**Trypanosoma cruzi C4B63_84g25 – Putative sterol C-24 reductase**

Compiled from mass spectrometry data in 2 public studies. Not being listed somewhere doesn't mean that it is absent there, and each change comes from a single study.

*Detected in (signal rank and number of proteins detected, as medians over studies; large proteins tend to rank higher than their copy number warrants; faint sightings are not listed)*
- cultured cells: #1300 of 3200 (1 study)
- trypomastigotes: #1300 of 2300 (1 study)

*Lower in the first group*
- amastigotes vs epimastigotes, in Trypanosoma cruzi Sylvio X10 amastigotes purified from infected H9-C2 cardiomyocyte cultures vs Trypanosoma cruzi Sylvio X10 epimastigotes from axenic culture: 4.3× (n=4)
- cell-derived trypomastigotes vs epimastigotes, in Trypanosoma cruzi Sylvio X10 cell culture-derived trypomastigotes from infected H9-C2 cardiomyocyte cultures vs Trypanosoma cruzi Sylvio X10 epimastigotes from axenic culture: 4.5× (n=4)